**Caenorhabditis elegans ugt-65 – UDP-glucuronosyltransferase**

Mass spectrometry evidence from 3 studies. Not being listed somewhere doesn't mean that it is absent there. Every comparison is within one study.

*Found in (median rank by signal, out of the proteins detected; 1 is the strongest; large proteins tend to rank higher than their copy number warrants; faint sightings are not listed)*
young adult; #2800 of 5400 (1 study)

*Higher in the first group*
vhl-1(ok161) mutant vs wild type [young adult Caenorhabditis elegans worms]: 11× (n=3)

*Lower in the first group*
UV-B (60 mJ/cm2, 6 h) vs mock treatment [whole L1 larvae of Caenorhabditis elegans lin-52(n771) mutants]: 3.8× (n=5)